# Protein content of untreated mouse embryonic stem cells carrying a tamoxifen-inducible Ezh2 deletion (rows 1–248 of 2488)

These mouse embryonic stem cells carry a conditional Ezh2 allele that is removed when tamoxifen is added. Ezh2 is the methyltransferase of Polycomb repressive complex 2 (PRC2), which places the repressive H3K27me3 mark on chromatin. The cells here were not given tamoxifen and retain Ezh2. They were grown on feeder fibroblasts in serum-containing medium and moved to gelatin-coated plates without feeders before harvest, and whole-cell lysates were measured against a heavy-labelled reference.

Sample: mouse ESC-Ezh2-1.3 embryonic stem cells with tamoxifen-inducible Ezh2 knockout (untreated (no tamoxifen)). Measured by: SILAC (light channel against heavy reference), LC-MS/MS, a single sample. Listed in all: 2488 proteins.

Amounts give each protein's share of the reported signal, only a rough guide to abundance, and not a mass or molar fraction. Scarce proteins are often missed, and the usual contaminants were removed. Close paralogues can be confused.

Actg1 (Actin, cytoplasmic 2) [P63260]: 36000 ppm; Hsp90ab1 (Heat shock protein HSP 90-beta) [P11499]: 24000 ppm; Hspa8 (Heat shock cognate 71 kDa protein) [P63017]: 21000 ppm; Eef1a1 (Elongation factor 1-alpha 1) [P10126]: 19000 ppm; Gapdh (Glyceraldehyde-3-phosphate dehydrogenase) [P16858]: 16000 ppm; H2bc12/H2bc7/Hist1h2bp/… (Histone H2B type 1-K) [Q8CGP1]: 16000 ppm; Hspd1 (60 kDa heat shock protein, mitochondrial) [P63038]: 15000 ppm; Eef2 (Elongation factor 2) [P58252]: 14000 ppm; Tuba1b (Tubulin alpha-1B chain) [P05213]: 12000 ppm; Hsp90aa1 (Heat shock protein HSP 90-alpha) [P07901]: 12000 ppm; Tubb4b (Tubulin beta-4B chain) [P68372]: 12000 ppm; Hist1h2ap/Hist1h2ao/Hist1h2an/… (Histone H2A type 1-P) [C0HKE9]: 11000 ppm; Eno1 (Alpha-enolase) [P17182]: 11000 ppm; Ncl (Nucleolin) [P09405]: 9700 ppm; Npm1 (Nucleophosmin) [Q61937]: 9300 ppm; Atp5f1b (ATP synthase F(1) complex catalytic subunit beta, mitochondrial) [P56480]: 9100 ppm; Pkm (Pyruvate kinase PKM) [P52480]: 8400 ppm; Ppia (Peptidyl-prolyl cis-trans isomerase A) [P17742]: 8100 ppm; Atp5f1a (ATP synthase F(1) complex subunit alpha, mitochondrial) [Q03265]: 6200 ppm; Pdia3 (Protein disulfide-isomerase A3) [P27773]: 5300 ppm; Ywhae (14-3-3 protein epsilon) [P62259]: 5200 ppm; Rps27a (Ubiquitin-ribosomal protein eS31 fusion protein) [P62983]: 5000 ppm; Trim28 (Transcription intermediary factor 1-beta) [Q62318]: 5000 ppm; Rpsa (Small ribosomal subunit protein uS2) [P14206]: 4900 ppm; Hsp90b1 (Endoplasmin) [P08113]: 4700 ppm; Hspa5 (Endoplasmic reticulum chaperone BiP) [P20029]: 4700 ppm.
Prdx1 (Peroxiredoxin-1) [P35700]: 4700 ppm; Rack1 (Small ribosomal subunit protein RACK1) [P68040]: 4600 ppm; Hspa9 (Stress-70 protein, mitochondrial) [P38647]: 4400 ppm; Rps7 (Small ribosomal subunit protein eS7) [P62082]: 4400 ppm; Mdh2 (Malate dehydrogenase, mitochondrial) [P08249]: 4300 ppm; Cltc (Clathrin heavy chain 1) [Q68FD5]: 4200 ppm; Rplp0 (Large ribosomal subunit protein uL10) [P14869]: 4100 ppm; Rpl4 (Large ribosomal subunit protein uL4) [Q9D8E6]: 4100 ppm; Rplp2 (Large ribosomal subunit protein P2) [P99027]: 4000 ppm; H4c1 (Histone H4) [P62806]: 4000 ppm; Rps8 (Small ribosomal subunit protein eS8) [P62242]: 3900 ppm; Eif4a1 (Eukaryotic initiation factor 4A-I) [P60843]: 3800 ppm; Eef1g (Elongation factor 1-gamma) [Q9D8N0]: 3800 ppm; Hnrnpk (Heterogeneous nuclear ribonucleoprotein K) [P61979]: 3700 ppm; Hspa4 (Heat shock 70 kDa protein 4) [Q61316]: 3700 ppm; Cct2 (T-complex protein 1 subunit beta) [P80314]: 3600 ppm; Tubb5 (Tubulin beta-5 chain) [P99024]: 3500 ppm; Hnrnpa2b1 (Heterogeneous nuclear ribonucleoproteins A2/B1) [O88569]: 3500 ppm; Ddx5 (Probable ATP-dependent RNA helicase DDX5) [Q61656]: 3500 ppm; Rps3 (Small ribosomal subunit protein uS3) [P62908]: 3400 ppm; Ldha (L-lactate dehydrogenase A chain) [P06151]: 3400 ppm; Actn4 (Alpha-actinin-4) [P57780]: 3300 ppm; Hnrnpu (Heterogeneous nuclear ribonucleoprotein U) [Q8VEK3]: 3300 ppm; Myh9 (Myosin-9) [Q8VDD5]: 3200 ppm; Cfl1 (Cofilin-1) [P18760]: 3200 ppm; Lmnb1 (Lamin-B1) [P14733]: 3200 ppm.
Aldoa (Fructose-bisphosphate aldolase A) [P05064]: 3200 ppm; Cct5 (T-complex protein 1 subunit epsilon) [P80316]: 3200 ppm; Cct8 (T-complex protein 1 subunit theta) [P42932]: 3100 ppm; Cct4 (T-complex protein 1 subunit delta) [P80315]: 3100 ppm; Rps12 (Small ribosomal subunit protein eS12) [P63323]: 3100 ppm; H2ax (Histone H2AX) [P27661]: 3100 ppm; Ywhaz (14-3-3 protein zeta/delta) [P63101]: 3100 ppm; Rpl3 (Large ribosomal subunit protein uL3) [P27659]: 3000 ppm; Tcp1 (T-complex protein 1 subunit alpha) [P11983]: 3000 ppm; Rplp1 (Large ribosomal subunit protein P1) [P47955]: 3000 ppm; Cct3 (T-complex protein 1 subunit gamma) [P80318]: 2900 ppm; Flnb (Filamin-B) [Q80X90]: 2900 ppm; Rps3a (Small ribosomal subunit protein eS1) [P97351]: 2800 ppm; Nme1 (Nucleoside diphosphate kinase A) [P15532]: 2800 ppm; Rpl5 (Large ribosomal subunit protein uL18) [P47962]: 2800 ppm; Pfn1 (Profilin-1) [P62962]: 2800 ppm; Cct6a (T-complex protein 1 subunit zeta) [P80317]: 2800 ppm; Vcp (Transitional endoplasmic reticulum ATPase) [Q01853]: 2700 ppm; Kpnb1 (Importin subunit beta-1) [P70168]: 2700 ppm; Vdac1 (Non-selective voltage-gated ion channel VDAC1) [Q60932]: 2700 ppm; Rps2 (Small ribosomal subunit protein uS5) [P25444]: 2700 ppm; Rpl6 (Large ribosomal subunit protein eL6) [P47911]: 2700 ppm; Mif (Macrophage migration inhibitory factor) [P34884]: 2600 ppm; Mybbp1a (Myb-binding protein 1A) [Q7TPV4]: 2600 ppm; Hnrnpa1 (Heterogeneous nuclear ribonucleoprotein A1) [P49312]: 2600 ppm; P4hb (Protein disulfide-isomerase) [P09103]: 2600 ppm.
Slc25a4 (ADP/ATP translocase 1) [P48962]: 2500 ppm; Rpl9 (Large ribosomal subunit protein uL6) [P51410]: 2500 ppm; Gart (Trifunctional purine biosynthetic protein adenosine-3) [Q64737]: 2500 ppm; Ipo5 (Importin-5) [Q8BKC5]: 2500 ppm; Hnrnpa3 (Heterogeneous nuclear ribonucleoprotein A3) [Q8BG05]: 2500 ppm; Hnrnpf (Heterogeneous nuclear ribonucleoprotein F) [Q9Z2X1]: 2500 ppm; Tpt1 (Translationally-controlled tumor protein) [P63028]: 2500 ppm; Ywhaq (14-3-3 protein theta) [P68254]: 2500 ppm; Rpl7 (Large ribosomal subunit protein uL30) [P14148]: 2500 ppm; Tkt (Transketolase) [P40142]: 2500 ppm; Phb1 (Prohibitin 1) [P67778]: 2400 ppm; Lama1 (Laminin subunit alpha-1) [P19137]: 2400 ppm; Hspb1 (Heat shock protein beta-1) [P14602]: 2400 ppm; Ran (GTP-binding nuclear protein Ran) [P62827]: 2300 ppm; Cct7 (T-complex protein 1 subunit eta) [P80313]: 2300 ppm; Krt8 (Keratin, type II cytoskeletal 8) [P11679]: 2300 ppm; Rps4x (Small ribosomal subunit protein eS4) [P62702]: 2300 ppm; Crabp1 (Cellular retinoic acid-binding protein 1) [P62965]: 2300 ppm; Ywhag (14-3-3 protein gamma) [P61982]: 2200 ppm; Nasp (Nuclear autoantigenic sperm protein) [Q99MD9]: 2200 ppm; Sfpq (Splicing factor, proline- and glutamine-rich) [Q8VIJ6]: 2200 ppm; Flna (Filamin-A) [Q8BTM8]: 2200 ppm; Ddx39b (Spliceosome RNA helicase Ddx39b) [Q9Z1N5]: 2200 ppm; Hspe1 (10 kDa heat shock protein, mitochondrial) [Q64433]: 2200 ppm; Set (Protein SET) [Q9EQU5]: 2200 ppm; Eef1b (Elongation factor 1-beta) [O70251]: 2100 ppm.
Eef1d (Elongation factor 1-delta) [P57776]: 2100 ppm; Stip1 (Stress-induced-phosphoprotein 1) [Q60864]: 2100 ppm; Pabpc1 (Polyadenylate-binding protein 1) [P29341]: 2100 ppm; Calr (Calreticulin) [P14211]: 2100 ppm; Rpl15 (Large ribosomal subunit protein eL15) [Q9CZM2]: 2100 ppm; Ddx3x (ATP-dependent RNA helicase DDX3X) [Q62167]: 2000 ppm; Uba1 (Ubiquitin-like modifier-activating enzyme 1) [Q02053]: 2000 ppm; Krt18 (Keratin, type I cytoskeletal 18) [P05784]: 2000 ppm; Hnrnpl (Heterogeneous nuclear ribonucleoprotein L) [Q8R081]: 1900 ppm; Rps17 (Small ribosomal subunit protein eS17) [P63276]: 1900 ppm; Pa2g4 (Proliferation-associated protein 2G4) [P50580]: 1900 ppm; Pcbp1 (Poly(rC)-binding protein 1) [P60335]: 1800 ppm; Ptbp1 (Polypyrimidine tract-binding protein 1) [P17225]: 1800 ppm; Fasn (Fatty acid synthase) [P19096]: 1800 ppm; Dhx9 (ATP-dependent RNA helicase A) [O70133]: 1800 ppm; Mthfd1 (C-1-tetrahydrofolate synthase, cytoplasmic) [Q922D8]: 1700 ppm; Paics (Bifunctional phosphoribosylaminoimidazole carboxylase/phosphoribosylaminoimidazole succinocarboxamide synthetase) [Q9DCL9]: 1700 ppm; Nap1l1 (Nucleosome assembly protein 1-like 1) [P28656]: 1700 ppm; H3c2 (Histone H3.2) [P84228]: 1700 ppm; Rps9 (Small ribosomal subunit protein uS4) [Q6ZWN5]: 1700 ppm; Pgk1 (Phosphoglycerate kinase 1) [P09411]: 1700 ppm; Hnrnpm (Heterogeneous nuclear ribonucleoprotein M) [Q9D0E1]: 1700 ppm; Rpl13 (Large ribosomal subunit protein eL13) [P47963]: 1700 ppm; Hnrnpd (Heterogeneous nuclear ribonucleoprotein D0) [Q60668]: 1700 ppm; Gdi2 (Rab GDP dissociation inhibitor beta) [Q61598]: 1600 ppm; Rps18 (Small ribosomal subunit protein uS13) [P62270]: 1600 ppm.
Rpl7a (Large ribosomal subunit protein eL8) [P12970]: 1600 ppm; Pgam1 (Phosphoglycerate mutase 1) [Q9DBJ1]: 1600 ppm; Rpl10 (Large ribosomal subunit protein uL16) [Q6ZWV3]: 1600 ppm; Rpl18 (Large ribosomal subunit protein eL18) [P35980]: 1600 ppm; Pdia6 (Protein disulfide-isomerase A6) [Q922R8]: 1600 ppm; Rbbp4 (Histone-binding protein RBBP4) [Q60972]: 1600 ppm; Igf2bp1 (Insulin-like growth factor 2 mRNA-binding protein 1) [O88477]: 1600 ppm; Fkbp4 (Peptidyl-prolyl cis-trans isomerase FKBP4) [P30416]: 1600 ppm; Vim (Vimentin) [P20152]: 1600 ppm; Rpl30 (Large ribosomal subunit protein eL30) [P62889]: 1500 ppm; Rps13 (Small ribosomal subunit protein uS15) [P62301]: 1500 ppm; Rps11 (Small ribosomal subunit protein uS17) [P62281]: 1500 ppm; Hnrnpc (Heterogeneous nuclear ribonucleoproteins C1/C2) [Q9Z204]: 1500 ppm; Rpl12 (Large ribosomal subunit protein uL11) [P35979]: 1500 ppm; Canx (Calnexin) [P35564]: 1500 ppm; Slc25a5 (ADP/ATP translocase 2) [P51881]: 1500 ppm; Rpl27 (Large ribosomal subunit protein eL27) [P61358]: 1500 ppm; Slc25a3 (Solute carrier family 25 member 3) [Q8VEM8]: 1400 ppm; Aldh2 (Aldehyde dehydrogenase, mitochondrial) [P47738]: 1400 ppm; Eif5a (Eukaryotic translation initiation factor 5A-1) [P63242]: 1400 ppm; Snrnp200 (U5 small nuclear ribonucleoprotein 200 kDa helicase) [Q6P4T2]: 1400 ppm; Ptma (Prothymosin alpha) [P26350]: 1400 ppm; Msh2 (DNA mismatch repair protein Msh2) [P43247]: 1400 ppm; G3bp1 (Ras GTPase-activating protein-binding protein 1) [P97855]: 1400 ppm; Ppp2r1a (Serine/threonine-protein phosphatase 2A 65 kDa regulatory subunit A alpha isoform) [Q76MZ3]: 1400 ppm; Impdh2 (Inosine-5'-monophosphate dehydrogenase 2) [P24547]: 1300 ppm.
Rpl11 (Large ribosomal subunit protein uL5) [Q9CXW4]: 1300 ppm; Rps19 (Small ribosomal subunit protein eS19) [Q9CZX8]: 1300 ppm; Eprs1 (Bifunctional glutamate/proline--tRNA ligase) [Q8CGC7]: 1300 ppm; Ahcy (Adenosylhomocysteinase) [P50247]: 1300 ppm; Msh6 (DNA mismatch repair protein Msh6) [P54276]: 1300 ppm; Aars1 (Alanine--tRNA ligase, cytoplasmic) [Q8BGQ7]: 1300 ppm; Rps14 (Small ribosomal subunit protein uS11) [P62264]: 1300 ppm; Hnrnpab (Heterogeneous nuclear ribonucleoprotein A/B) [Q99020]: 1300 ppm; Rps24 (Small ribosomal subunit protein eS24) [P62849]: 1300 ppm; Rpl31 (Large ribosomal subunit protein eL31) [P62900]: 1300 ppm; Prpf8 (Pre-mRNA-processing-splicing factor 8) [Q99PV0]: 1200 ppm; Rps10 (Small ribosomal subunit protein eS10) [P63325]: 1200 ppm; Naca (Nascent polypeptide-associated complex subunit alpha) [Q60817]: 1200 ppm; Got2 (Aspartate aminotransferase, mitochondrial) [P05202]: 1200 ppm; Xpo1 (Exportin-1) [Q6P5F9]: 1200 ppm; Pcna (Proliferating cell nuclear antigen) [P17918]: 1200 ppm; Mcm3 (DNA replication licensing factor MCM3) [P25206]: 1200 ppm; Rpl8 (Large ribosomal subunit protein uL2) [P62918]: 1200 ppm; Lap3 (Cytosol aminopeptidase) [Q9CPY7]: 1200 ppm; Rpl23 (Large ribosomal subunit protein uL14) [P62830]: 1200 ppm; Rpl13a (Large ribosomal subunit protein uL13) [P19253]: 1200 ppm; Rpl23a (Large ribosomal subunit protein uL23) [P62751]: 1200 ppm; Serpinh1 (Serpin H1) [P19324]: 1200 ppm; Lrpprc (Leucine-rich PPR motif-containing protein, mitochondrial) [Q6PB66]: 1200 ppm; Myl6 (Myosin light polypeptide 6) [Q60605]: 1200 ppm; Atic (Bifunctional purine biosynthesis protein ATIC) [Q9CWJ9]: 1200 ppm.
Ppp1ca (Serine/threonine-protein phosphatase PP1-alpha catalytic subunit) [P62137]: 1200 ppm; Rpl18a (Large ribosomal subunit protein eL20) [P62717]: 1100 ppm; Rps16 (Small ribosomal subunit protein uS9) [P14131]: 1100 ppm; Gpi (Glucose-6-phosphate isomerase) [P06745]: 1100 ppm; Ganab (Neutral alpha-glucosidase AB) [Q8BHN3]: 1100 ppm; Calm3/Calm2/Calm1/… (Calmodulin-3) [P0DP28]: 1100 ppm; Cand1 (Cullin-associated NEDD8-dissociated protein 1) [Q6ZQ38]: 1100 ppm; Rps6 (Small ribosomal subunit protein eS6) [P62754]: 1100 ppm; Ptges3 (Prostaglandin E synthase 3) [Q9R0Q7]: 1100 ppm; Prdx6 (Peroxiredoxin-6) [O08709]: 1100 ppm; Ruvbl1 (RuvB-like 1) [P60122]: 1100 ppm; Eftud2 (116 kDa U5 small nuclear ribonucleoprotein component) [O08810]: 1100 ppm; Akap12 (A-kinase anchor protein 12) [Q9WTQ5]: 1100 ppm; Pdia4 (Protein disulfide-isomerase A4) [P08003]: 1100 ppm; Rpl17 (Large ribosomal subunit protein uL22) [Q9CPR4]: 1100 ppm; Rpl19 (Large ribosomal subunit protein eL19) [P84099]: 1100 ppm; Rpl10a (Large ribosomal subunit protein uL1) [P53026]: 1100 ppm; Kpna2 (Importin subunit alpha-1) [P52293]: 1100 ppm; Mcm2 (DNA replication licensing factor MCM2) [P97310]: 1100 ppm; Nme2 (Nucleoside diphosphate kinase B) [Q01768]: 1100 ppm; Hk2 (Hexokinase-2) [O08528]: 1000 ppm; Rpl22 (Large ribosomal subunit protein eL22) [P67984]: 1000 ppm; Ddb1 (DNA damage-binding protein 1) [Q3U1J4]: 1000 ppm; Rpl32 (Large ribosomal subunit protein eL32) [P62911]: 1000 ppm; Shmt2 (Serine hydroxymethyltransferase, mitochondrial) [Q9CZN7]: 1000 ppm; Prmt1 (Protein arginine N-methyltransferase 1) [Q9JIF0]: 1000 ppm.
Cad (Multifunctional protein CAD) [B2RQC6]: 1000 ppm; Glud1 (Glutamate dehydrogenase 1, mitochondrial) [P26443]: 1000 ppm; Rpl21 (Large ribosomal subunit protein eL21) [O09167]: 1000 ppm; Ctnna1 (Catenin alpha-1) [P26231]: 1000 ppm; Phb2 (Prohibitin-2) [O35129]: 1000 ppm; Matr3 (Matrin-3) [Q8K310]: 1000 ppm; Cse1l (Exportin-2) [Q9ERK4]: 1000 ppm; Eif3b (Eukaryotic translation initiation factor 3 subunit B) [Q8JZQ9]: 990 ppm; Mcm7 (DNA replication licensing factor MCM7) [Q61881]: 970 ppm; Hsph1 (Heat shock protein 105 kDa) [Q61699]: 970 ppm; Pdia5 (Protein disulfide-isomerase A5) [Q921X9]: 960 ppm; Vdac2 (Non-selective voltage-gated ion channel VDAC2) [Q60930]: 960 ppm; Got1 (Aspartate aminotransferase, cytoplasmic) [P05201]: 950 ppm; Sfn (14-3-3 protein sigma) [O70456]: 940 ppm; Prdx2 (Peroxiredoxin-2) [Q61171]: 940 ppm; Pcbp2 (Poly(rC)-binding protein 2) [Q61990]: 930 ppm; Gars1 (Glycine--tRNA ligase) [Q9CZD3]: 930 ppm; Rpl28 (Large ribosomal subunit protein eL28) [P41105]: 930 ppm; Sf3b3 (Splicing factor 3B subunit 3) [Q921M3]: 920 ppm; Rcc2 (Protein RCC2) [Q8BK67]: 920 ppm; Nono (Non-POU domain-containing octamer-binding protein) [Q99K48]: 920 ppm; Mcm5 (DNA replication licensing factor MCM5) [P49718]: 910 ppm; Rps21 (Small ribosomal subunit protein eS21) [Q9CQR2]: 910 ppm; Tpr (Nucleoprotein TPR) [F6ZDS4]: 900 ppm; Mcm6 (DNA replication licensing factor MCM6) [P97311]: 900 ppm; Tpm3 (Tropomyosin alpha-3 chain) [P21107]: 890 ppm.
Rps5 (Small ribosomal subunit protein uS7) [P97461]: 890 ppm; Akr1b1 (Aldo-keto reductase family 1 member B1) [P45376]: 890 ppm; Ass1 (Argininosuccinate synthase) [P16460]: 890 ppm; Sf3b1 (Splicing factor 3B subunit 1) [Q99NB9]: 880 ppm; Lrrc59 (Leucine-rich repeat-containing protein 59) [Q922Q8]: 880 ppm; Dync1h1 (Cytoplasmic dynein 1 heavy chain 1) [Q9JHU4]: 860 ppm; Prpf19 (Pre-mRNA-processing factor 19) [Q99KP6]: 860 ppm; Tufm (Elongation factor Tu, mitochondrial) [Q8BFR5]: 860 ppm; Eif3a (Eukaryotic translation initiation factor 3 subunit A) [P23116]: 860 ppm; Caprin1 (Caprin-1) [Q60865]: 860 ppm; Dars1 (Aspartate--tRNA ligase, cytoplasmic) [Q922B2]: 830 ppm; Smarcc1 (SWI/SNF complex subunit SMARCC1) [P97496]: 830 ppm; Eif4a3 (Eukaryotic initiation factor 4A-III) [Q91VC3]: 830 ppm; Tardbp (TAR DNA-binding protein 43) [Q921F2]: 830 ppm.

Cytoplasmic actin, HSP90, Hsc70 and elongation factors dominate the top, alongside many ribosomal proteins and the core histones H2B, H2A and H4. Trim28, a corepressor that is abundant in embryonic stem cells, is also among the most abundant proteins. The cells were grown in serum and on feeder fibroblasts, so traces of feeder or serum proteins cannot be excluded.